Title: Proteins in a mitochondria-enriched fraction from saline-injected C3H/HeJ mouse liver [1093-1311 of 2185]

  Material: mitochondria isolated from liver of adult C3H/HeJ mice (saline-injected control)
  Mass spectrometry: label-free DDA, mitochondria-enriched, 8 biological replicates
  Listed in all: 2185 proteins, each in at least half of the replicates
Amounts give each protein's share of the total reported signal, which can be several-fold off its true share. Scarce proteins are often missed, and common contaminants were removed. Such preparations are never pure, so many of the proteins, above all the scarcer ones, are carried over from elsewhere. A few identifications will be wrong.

{"Rank": 1093, "Gene": "Acbd3", "Share (ppm)": 25, "Known location": "Golgi and mitochondrion"}
{"Rank": 1094, "Gene": "Tubb5", "Share (ppm)": 25, "Known location": "cytoplasm and cytoskeleton"}
{"Rank": 1095, "Gene": "Arf6", "Share (ppm)": 25, "Known location": "cytoplasm and cytosol"}
{"Rank": 1096, "Gene": "Glul", "Share (ppm)": 25, "Known location": "cytoplasm and cytosol"}
{"Rank": 1097, "Gene": "Mrpl39", "Share (ppm)": 25, "Known location": "mitochondrion"}
{"Rank": 1098, "Gene": "Lmf1", "Share (ppm)": 25, "Known location": "endoplasmic reticulum"}
{"Rank": 1099, "Gene": "Sco1", "Share (ppm)": 24, "Known location": "mitochondrion"}
{"Rank": 1100, "Gene": "Fetub", "Share (ppm)": 24, "Known location": "secreted"}
{"Rank": 1101, "Gene": "Tinagl1", "Share (ppm)": 24, "Known location": "secreted"}
{"Rank": 1102, "Gene": "Abcc3", "Share (ppm)": 24, "Known location": "basolateral cell membrane and basal cell membrane"}
{"Rank": 1103, "Gene": "Snap23", "Share (ppm)": 24, "Known location": "cell membrane and synapse"}
{"Rank": 1104, "Gene": "Spg7", "Share (ppm)": 24, "Known location": "mitochondrion"}
{"Rank": 1105, "Gene": "Aldoa", "Share (ppm)": 24, "Known location": "cytoplasm and myofibril"}
{"Rank": 1106, "Gene": "Timm23", "Share (ppm)": 24, "Known location": "mitochondrion"}
{"Rank": 1107, "Gene": "Ppp2r1a", "Share (ppm)": 24, "Known location": "cytoplasm and nucleus"}
{"Rank": 1108, "Gene": "Mrpl14", "Share (ppm)": 23, "Known location": "mitochondrion"}
{"Rank": 1109, "Gene": "Cmc1", "Share (ppm)": 23, "Known location": "mitochondrion"}
{"Rank": 1110, "Gene": "Arpc5l", "Share (ppm)": 23, "Known location": "cytoplasm and cytoskeleton"}
{"Rank": 1111, "Gene": "Mrpl28", "Share (ppm)": 23, "Known location": "mitochondrion"}
{"Rank": 1112, "Gene": "Dhrs7", "Share (ppm)": 23, "Known location": "endoplasmic reticulum"}
{"Rank": 1113, "Gene": "Agpat3", "Share (ppm)": 23, "Known location": "endoplasmic reticulum and nucleus"}
{"Rank": 1114, "Gene": "Rdh14", "Share (ppm)": 23, "Known location": ""}
{"Rank": 1115, "Gene": "Eef1g", "Share (ppm)": 23, "Known location": ""}
{"Rank": 1116, "Gene": "Cap1", "Share (ppm)": 23, "Known location": "cell membrane"}
{"Rank": 1117, "Gene": "Mrps35", "Share (ppm)": 23, "Known location": "mitochondrion"}
{"Rank": 1118, "Gene": "Cdc42", "Share (ppm)": 23, "Known location": "cell membrane and midbody"}
{"Rank": 1119, "Gene": "Tomm40", "Share (ppm)": 23, "Known location": "mitochondrion"}
{"Rank": 1120, "Gene": "Abcc2", "Share (ppm)": 23, "Known location": "apical cell membrane"}
{"Rank": 1121, "Gene": "Mrpl46", "Share (ppm)": 22, "Known location": "mitochondrion"}
{"Rank": 1122, "Gene": "Aco1", "Share (ppm)": 22, "Known location": "cytoplasm and cytosol"}
{"Rank": 1123, "Gene": "Hexa", "Share (ppm)": 22, "Known location": "lysosome"}
{"Rank": 1124, "Gene": "Hnrnpk", "Share (ppm)": 22, "Known location": "cytoplasm and nucleus"}
{"Rank": 1125, "Gene": "Cnpy4", "Share (ppm)": 22, "Known location": "secreted"}
{"Rank": 1126, "Gene": "Mfn1", "Share (ppm)": 22, "Known location": "mitochondrion"}
{"Rank": 1127, "Gene": "Pygb", "Share (ppm)": 22, "Known location": ""}
{"Rank": 1128, "Gene": "Dnaja2", "Share (ppm)": 22, "Known location": "membrane"}
{"Rank": 1129, "Gene": "Ndufaf2", "Share (ppm)": 22, "Known location": "mitochondrion"}
{"Rank": 1130, "Gene": "Rpl22l1", "Share (ppm)": 22, "Known location": ""}
{"Rank": 1131, "Gene": "Timm17b", "Share (ppm)": 22, "Known location": "mitochondrion"}
{"Rank": 1132, "Gene": "Gpt", "Share (ppm)": 22, "Known location": "cytoplasm"}
{"Rank": 1133, "Gene": "Eif4a1", "Share (ppm)": 22, "Known location": "cytoplasm and perinuclear region"}
{"Rank": 1134, "Gene": "Iba57", "Share (ppm)": 22, "Known location": "mitochondrion"}
{"Rank": 1135, "Gene": "Ndufaf3", "Share (ppm)": 21, "Known location": "nucleus and mitochondrion"}
{"Rank": 1136, "Gene": "Itih4", "Share (ppm)": 21, "Known location": "secreted"}
{"Rank": 1137, "Gene": "Tmlhe", "Share (ppm)": 21, "Known location": "mitochondrion"}
{"Rank": 1138, "Gene": "Ptpmt1", "Share (ppm)": 21, "Known location": "mitochondrion"}
{"Rank": 1139, "Gene": "Gbe1", "Share (ppm)": 21, "Known location": ""}
{"Rank": 1140, "Gene": "Ppm1k", "Share (ppm)": 21, "Known location": "mitochondrion"}
{"Rank": 1141, "Gene": "Tmem19", "Share (ppm)": 21, "Known location": "membrane"}
{"Rank": 1142, "Gene": "Rab11b", "Share (ppm)": 21, "Known location": "recycling endosome membrane and cytoplasmic vesicle"}
{"Rank": 1143, "Gene": "Mrpl43", "Share (ppm)": 21, "Known location": "mitochondrion"}
{"Rank": 1144, "Gene": "Pcbp1", "Share (ppm)": 21, "Known location": "nucleus and cytoplasm"}
{"Rank": 1145, "Gene": "Paics", "Share (ppm)": 21, "Known location": ""}
{"Rank": 1146, "Gene": "Igkc", "Share (ppm)": 21, "Known location": ""}
{"Rank": 1147, "Gene": "Plin2", "Share (ppm)": 21, "Known location": "membrane and lipid droplet"}
{"Rank": 1148, "Gene": "FAM120A", "Share (ppm)": 21, "Known location": "cytoplasm and cell membrane"}
{"Rank": 1149, "Gene": "Ptbp1", "Share (ppm)": 21, "Known location": "nucleus"}
{"Rank": 1150, "Gene": "Dhodh", "Share (ppm)": 21, "Known location": "mitochondrion"}
{"Rank": 1151, "Gene": "Ccdc124", "Share (ppm)": 20, "Known location": "cytoplasm and cytoskeleton"}
{"Rank": 1152, "Gene": "Tmco1", "Share (ppm)": 20, "Known location": "endoplasmic reticulum and Golgi"}
{"Rank": 1153, "Gene": "Nat8f7", "Share (ppm)": 20, "Known location": "membrane"}
{"Rank": 1154, "Gene": "Apcs", "Share (ppm)": 20, "Known location": "secreted"}
{"Rank": 1155, "Gene": "Tpm3", "Share (ppm)": 20, "Known location": "cytoplasm and cytoskeleton"}
{"Rank": 1156, "Gene": "Smpdl3a", "Share (ppm)": 20, "Known location": "secreted"}
{"Rank": 1157, "Gene": "Dbnl", "Share (ppm)": 20, "Known location": "cytoplasm and cytoskeleton"}
{"Rank": 1158, "Gene": "Mrpl49", "Share (ppm)": 20, "Known location": "mitochondrion"}
{"Rank": 1159, "Gene": "Timm10b", "Share (ppm)": 20, "Known location": "mitochondrion"}
{"Rank": 1160, "Gene": "Mrpl21", "Share (ppm)": 20, "Known location": "mitochondrion"}
{"Rank": 1161, "Gene": "Them4", "Share (ppm)": 20, "Known location": "cell membrane and cell projection"}
{"Rank": 1162, "Gene": "Slc25a42", "Share (ppm)": 20, "Known location": "mitochondrion"}
{"Rank": 1163, "Gene": "Nfu1", "Share (ppm)": 20, "Known location": "mitochondrion and cytoplasm"}
{"Rank": 1164, "Gene": "Ptprd", "Share (ppm)": 20, "Known location": "membrane"}
{"Rank": 1165, "Gene": "Aldh1l2", "Share (ppm)": 20, "Known location": "mitochondrion"}
{"Rank": 1166, "Gene": "Nmnat3", "Share (ppm)": 20, "Known location": "mitochondrion"}
{"Rank": 1167, "Gene": "Bola3", "Share (ppm)": 20, "Known location": "mitochondrion"}
{"Rank": 1168, "Gene": "Pex1", "Share (ppm)": 20, "Known location": "cytoplasm and cytosol"}
{"Rank": 1169, "Gene": "Gnas", "Share (ppm)": 20, "Known location": ""}
{"Rank": 1170, "Gene": "Afg3l1", "Share (ppm)": 20, "Known location": "mitochondrion"}
{"Rank": 1171, "Gene": "Cask", "Share (ppm)": 20, "Known location": "nucleus and cytoplasm"}
{"Rank": 1172, "Gene": "Ndufb6", "Share (ppm)": 20, "Known location": "mitochondrion"}
{"Rank": 1173, "Gene": "Dnajc19", "Share (ppm)": 19, "Known location": "mitochondrion"}
{"Rank": 1174, "Gene": "Tstd3", "Share (ppm)": 19, "Known location": ""}
{"Rank": 1175, "Gene": "Yars2", "Share (ppm)": 19, "Known location": "mitochondrion"}
{"Rank": 1176, "Gene": "Pld4", "Share (ppm)": 19, "Known location": "endoplasmic reticulum and Golgi"}
{"Rank": 1177, "Gene": "Prxl2b", "Share (ppm)": 19, "Known location": "cytoplasm and cytosol"}
{"Rank": 1178, "Gene": "Nme1", "Share (ppm)": 19, "Known location": "cytoplasm and nucleus"}
{"Rank": 1179, "Gene": "Sfxn5", "Share (ppm)": 19, "Known location": "mitochondrion"}
{"Rank": 1180, "Gene": "Cstb", "Share (ppm)": 19, "Known location": "cytoplasm"}
{"Rank": 1181, "Gene": "Mrpl40", "Share (ppm)": 19, "Known location": "mitochondrion"}
{"Rank": 1182, "Gene": "Cfl2", "Share (ppm)": 19, "Known location": "nucleus and cytoplasm"}
{"Rank": 1183, "Gene": "Ccdc90b", "Share (ppm)": 19, "Known location": "mitochondrion"}
{"Rank": 1184, "Gene": "Eps15l1", "Share (ppm)": 19, "Known location": "cell membrane and nucleus"}
{"Rank": 1185, "Gene": "Ganab", "Share (ppm)": 19, "Known location": "endoplasmic reticulum and Golgi"}
{"Rank": 1186, "Gene": "Stx4", "Share (ppm)": 19, "Known location": "cell membrane and cell projection"}
{"Rank": 1187, "Gene": "Timm8b", "Share (ppm)": 19, "Known location": "mitochondrion"}
{"Rank": 1188, "Gene": "Fmo4", "Share (ppm)": 19, "Known location": "microsome membrane and endoplasmic reticulum"}
{"Rank": 1189, "Gene": "Cfi", "Share (ppm)": 19, "Known location": "secreted and extracellular space"}
{"Rank": 1190, "Gene": "Eif3c", "Share (ppm)": 18, "Known location": "cytoplasm"}
{"Rank": 1191, "Gene": "Ears2", "Share (ppm)": 18, "Known location": "mitochondrion"}
{"Rank": 1192, "Gene": "Arpc3", "Share (ppm)": 18, "Known location": "cytoplasm and cytoskeleton"}
{"Rank": 1193, "Gene": "Copb2", "Share (ppm)": 18, "Known location": "cytoplasm and cytosol"}
{"Rank": 1194, "Gene": "Calm2", "Share (ppm)": 18, "Known location": "cytoplasm and cytoskeleton"}
{"Rank": 1195, "Gene": "Abcd2", "Share (ppm)": 18, "Known location": "peroxisome"}
{"Rank": 1196, "Gene": "Edf1", "Share (ppm)": 18, "Known location": "cytoplasm and nucleus"}
{"Rank": 1197, "Gene": "Paqr9", "Share (ppm)": 18, "Known location": "cell membrane"}
{"Rank": 1198, "Gene": "Creld1", "Share (ppm)": 18, "Known location": "membrane"}
{"Rank": 1199, "Gene": "Opa3", "Share (ppm)": 18, "Known location": "mitochondrion"}
{"Rank": 1200, "Gene": "Capza1", "Share (ppm)": 18, "Known location": "cytoplasm and cytoskeleton"}
{"Rank": 1201, "Gene": "Rdh13", "Share (ppm)": 18, "Known location": "mitochondrion"}
{"Rank": 1202, "Gene": "Abhd6", "Share (ppm)": 18, "Known location": "late endosome membrane and lysosome"}
{"Rank": 1203, "Gene": "Mrpl58", "Share (ppm)": 18, "Known location": "mitochondrion"}
{"Rank": 1204, "Gene": "Tars2", "Share (ppm)": 18, "Known location": "mitochondrion"}
{"Rank": 1205, "Gene": "Maip1", "Share (ppm)": 18, "Known location": "mitochondrion"}
{"Rank": 1206, "Gene": "Blvrb", "Share (ppm)": 18, "Known location": "cytoplasm"}
{"Rank": 1207, "Gene": "Afg1l", "Share (ppm)": 18, "Known location": "mitochondrion"}
{"Rank": 1208, "Gene": "Sec11a", "Share (ppm)": 18, "Known location": "endoplasmic reticulum"}
{"Rank": 1209, "Gene": "Sar1b", "Share (ppm)": 18, "Known location": "endoplasmic reticulum and Golgi"}
{"Rank": 1210, "Gene": "Isoc1", "Share (ppm)": 18, "Known location": ""}
{"Rank": 1211, "Gene": "Cfb", "Share (ppm)": 18, "Known location": "secreted and cell surface"}
{"Rank": 1212, "Gene": "Lin7c", "Share (ppm)": 18, "Known location": "cell membrane and basolateral cell membrane"}
{"Rank": 1213, "Gene": "Mthfd1l", "Share (ppm)": 18, "Known location": "mitochondrion"}
{"Rank": 1214, "Gene": "Slc2a9", "Share (ppm)": 18, "Known location": "basolateral cell membrane and apical cell membrane"}
{"Rank": 1215, "Gene": "Eps8l2", "Share (ppm)": 18, "Known location": "cytoplasm and cell projection"}
{"Rank": 1216, "Gene": "Clta", "Share (ppm)": 18, "Known location": "cytoplasmic vesicle membrane and membrane"}
{"Rank": 1217, "Gene": "Ywhab", "Share (ppm)": 18, "Known location": "cytoplasm and melanosome"}
{"Rank": 1218, "Gene": "Mrpl10", "Share (ppm)": 18, "Known location": "mitochondrion"}
{"Rank": 1219, "Gene": "Col18a1", "Share (ppm)": 18, "Known location": "secreted and extracellular space"}
{"Rank": 1220, "Gene": "Lyplal1", "Share (ppm)": 18, "Known location": "cytoplasm and cytosol"}
{"Rank": 1221, "Gene": "Cyp3a13", "Share (ppm)": 17, "Known location": "endoplasmic reticulum and microsome membrane"}
{"Rank": 1222, "Gene": "Insr", "Share (ppm)": 17, "Known location": "cell membrane and recycling endosome membrane"}
{"Rank": 1223, "Gene": "Gjb1", "Share (ppm)": 17, "Known location": "cell membrane and cell junction"}
{"Rank": 1224, "Gene": "Atox1", "Share (ppm)": 17, "Known location": ""}
{"Rank": 1225, "Gene": "Fis1", "Share (ppm)": 17, "Known location": "mitochondrion and peroxisome"}
{"Rank": 1226, "Gene": "Tgm2", "Share (ppm)": 17, "Known location": "cytoplasm and cytosol"}
{"Rank": 1227, "Gene": "Gprin3", "Share (ppm)": 17, "Known location": ""}
{"Rank": 1228, "Gene": "Jup", "Share (ppm)": 17, "Known location": "cell junction and adherens junction"}
{"Rank": 1229, "Gene": "Os9", "Share (ppm)": 17, "Known location": "endoplasmic reticulum"}
{"Rank": 1230, "Gene": "Alad", "Share (ppm)": 17, "Known location": "cytoplasm and cytosol"}
{"Rank": 1231, "Gene": "Napg", "Share (ppm)": 17, "Known location": "membrane and Golgi"}
{"Rank": 1232, "Gene": "Mrps31", "Share (ppm)": 17, "Known location": "mitochondrion"}
{"Rank": 1233, "Gene": "Hsp90aa1", "Share (ppm)": 17, "Known location": "nucleus and cytoplasm"}
{"Rank": 1234, "Gene": "Chp1", "Share (ppm)": 17, "Known location": "nucleus and cytoplasm"}
{"Rank": 1235, "Gene": "Iah1", "Share (ppm)": 17, "Known location": ""}
{"Rank": 1236, "Gene": "A1cf", "Share (ppm)": 17, "Known location": "nucleus and endoplasmic reticulum"}
{"Rank": 1237, "Gene": "Bola1", "Share (ppm)": 17, "Known location": "mitochondrion"}
{"Rank": 1238, "Gene": "Flna", "Share (ppm)": 17, "Known location": "cytoplasm and cell cortex"}
{"Rank": 1239, "Gene": "Aars2", "Share (ppm)": 17, "Known location": "mitochondrion"}
{"Rank": 1240, "Gene": "Mtdh", "Share (ppm)": 17, "Known location": "endoplasmic reticulum and nucleus"}
{"Rank": 1241, "Gene": "Gchfr", "Share (ppm)": 17, "Known location": "nucleus and cytoplasm"}
{"Rank": 1242, "Gene": "Pbld2", "Share (ppm)": 17, "Known location": ""}
{"Rank": 1243, "Gene": "Amdhd1", "Share (ppm)": 17, "Known location": ""}
{"Rank": 1244, "Gene": "Mrpl50", "Share (ppm)": 17, "Known location": "mitochondrion"}
{"Rank": 1245, "Gene": "Rpl36a", "Share (ppm)": 17, "Known location": "cytoplasm"}
{"Rank": 1246, "Gene": "Aspdh", "Share (ppm)": 17, "Known location": ""}
{"Rank": 1247, "Gene": "Agk", "Share (ppm)": 17, "Known location": "mitochondrion"}
{"Rank": 1248, "Gene": "Nat8", "Share (ppm)": 17, "Known location": "endoplasmic reticulum"}
{"Rank": 1249, "Gene": "Hccs", "Share (ppm)": 17, "Known location": "mitochondrion and membrane"}
{"Rank": 1250, "Gene": "Acp2", "Share (ppm)": 17, "Known location": "lysosome"}
{"Rank": 1251, "Gene": "Farp1", "Share (ppm)": 16, "Known location": "cell membrane and synapse"}
{"Rank": 1252, "Gene": "Mrpl38", "Share (ppm)": 16, "Known location": "mitochondrion"}
{"Rank": 1253, "Gene": "Enpp1", "Share (ppm)": 16, "Known location": "cell membrane and basolateral cell membrane"}
{"Rank": 1254, "Gene": "Spcs1", "Share (ppm)": 16, "Known location": "endoplasmic reticulum"}
{"Rank": 1255, "Gene": "Sephs2", "Share (ppm)": 16, "Known location": ""}
{"Rank": 1256, "Gene": "Tdrkh", "Share (ppm)": 16, "Known location": "cytoplasm and mitochondrion"}
{"Rank": 1257, "Gene": "Ywhaq", "Share (ppm)": 16, "Known location": "cytoplasm"}
{"Rank": 1258, "Gene": "Ttc36", "Share (ppm)": 16, "Known location": ""}
{"Rank": 1259, "Gene": "Prkra", "Share (ppm)": 16, "Known location": "cytoplasm and perinuclear region"}
{"Rank": 1260, "Gene": "Slmap", "Share (ppm)": 16, "Known location": "cell membrane and sarcolemma"}
{"Rank": 1261, "Gene": "Atp6v1b2", "Share (ppm)": 16, "Known location": "apical cell membrane and melanosome"}
{"Rank": 1262, "Gene": "Dhcr24", "Share (ppm)": 16, "Known location": "endoplasmic reticulum and Golgi"}
{"Rank": 1263, "Gene": "Epb41l5", "Share (ppm)": 16, "Known location": "cytoplasm and cell junction"}
{"Rank": 1264, "Gene": "Eif3e", "Share (ppm)": 16, "Known location": "cytoplasm and nucleus"}
{"Rank": 1265, "Gene": "Clptm1", "Share (ppm)": 16, "Known location": "membrane"}
{"Rank": 1266, "Gene": "Eif3f", "Share (ppm)": 16, "Known location": "cytoplasm"}
{"Rank": 1267, "Gene": "Gas2", "Share (ppm)": 16, "Known location": "cytoplasm and cytoskeleton"}
{"Rank": 1268, "Gene": "Lclat1", "Share (ppm)": 16, "Known location": "endoplasmic reticulum"}
{"Rank": 1269, "Gene": "Rnase4", "Share (ppm)": 15, "Known location": "secreted"}
{"Rank": 1270, "Gene": "Oxnad1", "Share (ppm)": 15, "Known location": ""}
{"Rank": 1271, "Gene": "Tspan9", "Share (ppm)": 15, "Known location": "membrane"}
{"Rank": 1272, "Gene": "Tex264", "Share (ppm)": 15, "Known location": "endoplasmic reticulum and cytoplasmic vesicle"}
{"Rank": 1273, "Gene": "Cd81", "Share (ppm)": 15, "Known location": "cell membrane and basolateral cell membrane"}
{"Rank": 1274, "Gene": "Apof", "Share (ppm)": 15, "Known location": "secreted"}
{"Rank": 1275, "Gene": "Msrb2", "Share (ppm)": 15, "Known location": "mitochondrion"}
{"Rank": 1276, "Gene": "Drg1", "Share (ppm)": 15, "Known location": "nucleus and cytoplasm"}
{"Rank": 1277, "Gene": "Serpinh1", "Share (ppm)": 15, "Known location": "endoplasmic reticulum"}
{"Rank": 1278, "Gene": "Ndufaf1", "Share (ppm)": 15, "Known location": "mitochondrion"}
{"Rank": 1279, "Gene": "Cyp2c39", "Share (ppm)": 15, "Known location": "endoplasmic reticulum and microsome membrane"}
{"Rank": 1280, "Gene": "Mrpl47", "Share (ppm)": 15, "Known location": "mitochondrion"}
{"Rank": 1281, "Gene": "Rala", "Share (ppm)": 15, "Known location": "cell membrane and cleavage furrow"}
{"Rank": 1282, "Gene": "Pf4", "Share (ppm)": 15, "Known location": "secreted"}
{"Rank": 1283, "Gene": "Mrps17", "Share (ppm)": 15, "Known location": "mitochondrion"}
{"Rank": 1284, "Gene": "Eif3g", "Share (ppm)": 15, "Known location": "cytoplasm and nucleus"}
{"Rank": 1285, "Gene": "Kyat3", "Share (ppm)": 15, "Known location": ""}
{"Rank": 1286, "Gene": "Hgfac", "Share (ppm)": 15, "Known location": "secreted"}
{"Rank": 1287, "Gene": "Lasp1", "Share (ppm)": 15, "Known location": "cytoplasm and cell cortex"}
{"Rank": 1288, "Gene": "Rab1A", "Share (ppm)": 15, "Known location": ""}
{"Rank": 1289, "Gene": "Alg5", "Share (ppm)": 15, "Known location": "endoplasmic reticulum"}
{"Rank": 1290, "Gene": "Trmt10c", "Share (ppm)": 15, "Known location": "mitochondrion"}
{"Rank": 1291, "Gene": "Akr1d1", "Share (ppm)": 15, "Known location": "cytoplasm"}
{"Rank": 1292, "Gene": "Cltb", "Share (ppm)": 15, "Known location": "cytoplasmic vesicle membrane and membrane"}
{"Rank": 1293, "Gene": "Mcu", "Share (ppm)": 15, "Known location": "mitochondrion"}
{"Rank": 1294, "Gene": "Gatm", "Share (ppm)": 15, "Known location": "mitochondrion"}
{"Rank": 1295, "Gene": "Eif3b", "Share (ppm)": 14, "Known location": "cytoplasm and stress granule"}
{"Rank": 1296, "Gene": "Lcp1", "Share (ppm)": 14, "Known location": "cytoplasm and cytoskeleton"}
{"Rank": 1297, "Gene": "Ufl1", "Share (ppm)": 14, "Known location": "endoplasmic reticulum and cytoplasm"}
{"Rank": 1298, "Gene": "Sigmar1", "Share (ppm)": 14, "Known location": "nucleus and cytoplasmic vesicle"}
{"Rank": 1299, "Gene": "Isca2", "Share (ppm)": 14, "Known location": "mitochondrion"}
{"Rank": 1300, "Gene": "Atp5mk", "Share (ppm)": 14, "Known location": "mitochondrion"}
{"Rank": 1301, "Gene": "Pisd", "Share (ppm)": 14, "Known location": "mitochondrion and cytoplasm"}
{"Rank": 1302, "Gene": "Srpra", "Share (ppm)": 14, "Known location": "endoplasmic reticulum"}
{"Rank": 1303, "Gene": "Mtres1", "Share (ppm)": 14, "Known location": "mitochondrion"}
{"Rank": 1304, "Gene": "F9", "Share (ppm)": 14, "Known location": "secreted"}
{"Rank": 1305, "Gene": "Tmem120a", "Share (ppm)": 14, "Known location": "cell membrane and nucleus"}
{"Rank": 1306, "Gene": "Aox3", "Share (ppm)": 14, "Known location": "cytoplasm"}
{"Rank": 1307, "Gene": "Cd1d1", "Share (ppm)": 14, "Known location": "cell membrane and endosome membrane"}
{"Rank": 1308, "Gene": "Mrps10", "Share (ppm)": 14, "Known location": "mitochondrion"}
{"Rank": 1309, "Gene": "Lyn", "Share (ppm)": 14, "Known location": "cell membrane and nucleus"}
{"Rank": 1310, "Gene": "Mrps11", "Share (ppm)": 14, "Known location": "mitochondrion"}
{"Rank": 1311, "Gene": "Faf2", "Share (ppm)": 14, "Known location": "cytoplasm and lipid droplet"}